PA2900 (Probable outer membrane protein) in Pseudomonas aeruginosa

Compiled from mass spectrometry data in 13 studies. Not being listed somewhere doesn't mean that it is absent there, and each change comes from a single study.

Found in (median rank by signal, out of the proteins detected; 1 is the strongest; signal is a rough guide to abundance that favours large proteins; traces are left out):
- cultured cells [rank 850 of 2800 (9 studies, middle half 730 to 1100)]
- cultured cells (Pseudomonas aeruginosa with Pseudomonas phage WCHPA-P1) [rank 1100 of 3400 (1 study)]
- cultured cells (Pseudomonas aeruginosa with Pseudomonas phage phiKZ) [rank 1100 of 3000 (2 studies, 590 to 1700)]
- intracellular in epithelial cells (Pseudomonas aeruginosa with Homo sapiens) [rank 1600 of 4200 (1 study)]

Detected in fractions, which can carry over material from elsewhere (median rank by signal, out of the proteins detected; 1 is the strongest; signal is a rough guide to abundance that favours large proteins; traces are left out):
- cultured cells, extracellular vesicles [rank 330 of 1500 (2 studies, 270 to 400)]

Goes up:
- carbenicillin (4 h) vs untreated 4 h control [Pseudomonas aeruginosa clinical isolate LESB58 grown in cation-adjusted Mueller-Hinton broth]: 2.2× (n=4)